# ettA, Energy-dependent translational throttle protein EttA in Mycolicibacterium smegmatis

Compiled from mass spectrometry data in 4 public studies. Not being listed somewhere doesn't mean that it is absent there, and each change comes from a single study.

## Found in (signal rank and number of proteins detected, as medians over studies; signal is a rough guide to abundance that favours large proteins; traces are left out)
  cultured cells [no. 140 of 3600 (3 studies, 96 to 170)]

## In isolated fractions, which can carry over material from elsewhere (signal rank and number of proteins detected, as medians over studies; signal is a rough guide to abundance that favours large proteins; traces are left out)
  cultured cells, soluble fraction [no. 63 of 1600 (1 study)]
  cultured cells, ribosomes [no. 280 of 3100 (1 study)]